## TG 18:1_18:1_20:0

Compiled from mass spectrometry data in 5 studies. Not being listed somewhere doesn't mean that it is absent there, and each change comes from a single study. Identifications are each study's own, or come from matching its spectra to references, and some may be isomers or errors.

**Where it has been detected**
- left ventricle (Homo sapiens): 2 studies
- blood plasma (Homo sapiens): 1 study
- bone (Homo sapiens): 1 study
- lung (Mus musculus): 1 study
- lung (Mus musculus with Mycobacterium tuberculosis): 1 study